Bacteroides thetaiotaomicron ATP-dependent zinc metalloprotease FtsH (ftsH)

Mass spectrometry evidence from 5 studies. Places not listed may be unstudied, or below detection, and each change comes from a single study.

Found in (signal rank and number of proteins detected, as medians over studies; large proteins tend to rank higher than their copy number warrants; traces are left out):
cultured cells  no. 560 of 1900 (4 studies, 410 to 710)
cultured cells (Bacteroides thetaiotaomicron with Agathobacter rectalis)  no. 640 of 2000 (1 study)

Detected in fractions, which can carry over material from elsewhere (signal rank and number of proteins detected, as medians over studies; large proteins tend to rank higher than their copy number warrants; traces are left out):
cultured cells, membranes  no. 210 of 3200 (1 study)